Dimethylglycine dehydrogenase, mitochondrial (dmgdh), Danio rerio

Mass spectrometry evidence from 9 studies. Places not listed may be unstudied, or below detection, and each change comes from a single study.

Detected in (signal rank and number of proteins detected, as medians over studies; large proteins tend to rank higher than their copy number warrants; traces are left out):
* liver — rank 120 of 3000 (2 studies, 81 to 150)
* gut — rank 190 of 480 (1 study)
* embryo — rank 1100 of 4600 (2 studies, 710 to 1500)
* larva — rank 1500 of 6000 (1 study)
* larval trunk — rank 2000 of 5700 (1 study)
* atrium — rank 2000 of 5300 (1 study)
* ventricle — rank 2600 of 5000 (1 study)
* sperm — rank 3100 of 4700 (1 study)

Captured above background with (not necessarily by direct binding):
* AHA-labeled (4 mM, 48 h) vs unlabeled control — BONCAT (DBCO-agarose click) pull-downs from whole zebrafish larvae — 5.7× (n=3)